ifc-2 (Intermediate filament protein ifc-2), Caenorhabditis elegans [Q21067]

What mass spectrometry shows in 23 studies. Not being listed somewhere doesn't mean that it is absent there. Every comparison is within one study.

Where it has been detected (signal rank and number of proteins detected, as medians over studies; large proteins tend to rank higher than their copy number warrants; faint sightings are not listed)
- young adult [rank 82 of 4900 (3 studies, 52 to 230)]
- intestine [rank 65 of 2100 (1 study)]
- whole animal [rank 200 of 4300 (5 studies, 150 to 560)]
- whole body [rank 270 of 5100 (4 studies, 210 to 860)]
- L4 larva [rank 270 of 3800 (2 studies, 220 to 310)]
- whole organism [rank 420 of 3800 (5 studies, 220 to 2100)]
- adult worm [rank 390 of 2100 (1 study)]
- dauer larva [rank 2100 of 3100 (1 study)]

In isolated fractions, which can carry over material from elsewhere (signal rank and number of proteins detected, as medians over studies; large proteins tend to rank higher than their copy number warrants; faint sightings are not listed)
- whole animal, insoluble fraction [rank 83 of 3900 (1 study)]
- L4 larva, mitochondria [rank 1500 of 5900 (1 study)]

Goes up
- whole L1 larvae of Caenorhabditis elegans lin-52(n771) mutants; UV-B (60 mJ/cm2, 6 h) vs mock treatment: 1.6x (n=5)
- insoluble protein aggregates from Caenorhabditis elegans; day 6 vs day 0, wild type: 2.4x (n=3)
- whole adult Caenorhabditis elegans worms fed E. coli HT115; adult day 12 vs adult day 2, both control RNAi: 1.7x (n=5)
- whole 4-day-old adult Caenorhabditis elegans EG1285 unc-47p::GFP GABAergic reporter worms; 200 µg/mL silica nanoparticles vs water mock control: 1.5x (n=6)

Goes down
- whole adult C. elegans worms; day 5 vs day 1 of adulthood, wild type: 3.5x (n=4)
- whole adult C. elegans worms; day 15 vs day 1 of adulthood, wild type: 2.5x (n=4)

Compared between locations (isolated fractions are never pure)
- Caenorhabditis elegans; gonad vs intestine, tissue pooled from five worms: 3800x lower (n=4)
- Caenorhabditis elegans; gonad vs intestine: quantified only in intestine (n=3)